# glmM Phosphoglucosamine mutase, Zymomonas mobilis [Q5NNT4]

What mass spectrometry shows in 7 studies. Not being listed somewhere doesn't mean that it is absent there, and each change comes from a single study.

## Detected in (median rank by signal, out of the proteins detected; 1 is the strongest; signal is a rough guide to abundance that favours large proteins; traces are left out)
- cultured cells  #480 of 1500 (7 studies, 420 to 610)

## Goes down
- cellobiose-adapted growth vs glucose growth — cell pellets of Zymomonas mobilis ZM4 expressing Caulobacter crescentus glycosyl hydrolase GH3 — 3.7x (n=3)
- cellobiose-adapted growth vs glucose growth — extracellular fraction (culture supernatant) of Zymomonas mobilis ZM4 expressing Caulobacter crescentus glycosyl hydrolase GH3 — 2x (n=3)
- sucrose-adapted growth vs glucose growth — extracellular fraction (culture supernatant) of Zymomonas mobilis ZM4 expressing Caulobacter crescentus glycosyl hydrolase GH3 — 1.6x (n=3)
- aerobic vs anaerobic growth, rich medium, stationary phase — Zymomonas mobilis ZM4 cells grown in rich medium with glucose — 2.2x (n=3)
- 6 h vs first sample during ammonium-limited shift to N2 fixation — anaerobic minimal-medium cultures of Zymomonas mobilis ZM4 grown on glucose — 2.5x (n=3)